# PROM1 Prominin 1 in Bos taurus [F1MK52]

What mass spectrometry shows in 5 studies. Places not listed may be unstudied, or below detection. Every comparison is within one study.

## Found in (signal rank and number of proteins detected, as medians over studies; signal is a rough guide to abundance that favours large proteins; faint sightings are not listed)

- sperm [no. 1500 of 2500 (1 study)]

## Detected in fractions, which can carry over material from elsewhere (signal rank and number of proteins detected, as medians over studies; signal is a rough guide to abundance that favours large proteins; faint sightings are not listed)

- uterine fluid, extracellular vesicles [no. 71 of 1600 (2 studies, 57 to 85)]
- rod outer segments, membranes [no. 99 of 2900 (1 study)]
- milk, extracellular vesicles [no. 70 of 500 (1 study)]